## Thiamine-triphosphatase (Thtpa) in Rattus norvegicus

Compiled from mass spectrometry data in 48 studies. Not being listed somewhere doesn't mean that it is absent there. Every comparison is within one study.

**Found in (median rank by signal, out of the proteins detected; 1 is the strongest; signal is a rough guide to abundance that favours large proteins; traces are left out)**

• PC12 cells	#810 of 2900 (2 studies, 420 to 1200)
• cerebellar white matter	#1400 of 4900 (1 study)
• trigeminal ganglion	#1500 of 4800 (1 study)
• brain	#1300 of 3500 (5 studies, 1000 to 2500)
• spinal cord	#1700 of 5500 (4 studies, 1200 to 3200)
• cerebral cortex	#1600 of 3900 (1 study)
• cerebellum molecular layer	#1900 of 5100 (1 study)
• medial amygdala	#1800 of 4500 (1 study)
• hippocampus	#1900 of 4600 (8 studies, middle half 1800 to 2100)
• nucleus accumbens	#2100 of 5900 (2 studies, 1900 to 2400)
• lateral septum	#1700 of 3800 (1 study)
• visual cortex	#1200 of 1900 (1 study)
• frontal cortex	#2200 of 5800 (2 studies, 1900 to 2500)
• neocortex	#1700 of 3300 (1 study)
• NR8383 cells	#2600 of 6000 (1 study)
• kidney	#2400 of 5100 (4 studies, 1900 to 3600)
• oligodendrocyte precursor cells	#2100 of 3400 (1 study)
• left ventricle	#2800 of 5400 (1 study)
• right atrium	#2900 of 5700 (1 study)
• liver	#2500 of 4100 (5 studies, 1600 to 3200)
• medial prefrontal cortex	#2600 of 4500 (1 study)
• heart	#2700 of 4500 (6 studies, 930 to 3600)
• primitive heart tube	#3500 of 7100 (1 study)
• left atrium	#3100 of 5600 (1 study)
• right ventricle	#3100 of 5300 (1 study)
• heart primordium	#3600 of 7200 (1 study)
• neurointermediate lobe of pituitary	#3700 of 7400 (2 studies, 2600 to 4800)
• spermatids	#2900 of 4200 (1 study)
• cortical neurons	#3000 of 4700 (1 study)
• kidney tubules	#3500 of 5900 (1 study)
• bone marrow mesenchymal stromal cells	#4600 of 7300 (1 study)
• INS-1E cells	#5700 of 10000 (1 study)

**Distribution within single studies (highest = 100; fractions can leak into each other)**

• fractions of INS-1E cells: cytoplasm 100, whole 31

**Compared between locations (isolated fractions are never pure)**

• cytoplasm vs total lysate, in Rattus norvegicus INS-1E cells: 2.2-fold higher (n=3)
• membrane fraction vs total lysate, in Rattus norvegicus INS-1E cells: quantified only in total (n=3)
• liver vs brain, in Rattus norvegicus: 2.3-fold lower (n=8, technical repeats)